## Proheparin-binding EGF-like growth factor (Hbegf), Mus musculus

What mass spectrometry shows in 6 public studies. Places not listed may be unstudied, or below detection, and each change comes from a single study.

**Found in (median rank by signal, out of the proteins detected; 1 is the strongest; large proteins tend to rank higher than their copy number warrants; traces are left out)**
  embryonic fibroblasts [#3800 of 8300 (2 studies, 2900 to 4600)]
  lung fibroblasts [#4500 of 7100 (1 study)]

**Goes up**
  primary CD4+ T cells from mice transduced with a Foxk1 vector vs primary CD4+ T cells from mice transduced with an empty vector; FOXK1 overexpression vs empty vector, both activated with CD3/CD28 for 48 h: 2.6-fold (n=4)
  mouse Hepa1-6 hepatoma cells; 6-AN/Cys@ZIF-8 (24 h) vs untreated: 2.4-fold (n=4)
  quiescent primary lung fibroblasts from mice, grown to confluence in culture; 32 °C vs 37 °C, both in 350 mOsm/l medium: 1.5-fold (n=2)

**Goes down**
  secreted proteins in concentrated culture supernatant of mouse 9091 pancreatic cancer cells; trametinib plus nintedanib (3 days) vs untreated: 19-fold (n=3)
  quiescent primary lung fibroblasts from mice, grown to confluence in culture; 450 mOsm/l medium vs 350 mOsm/l control, both at 37 °C: 1.5-fold (n=2)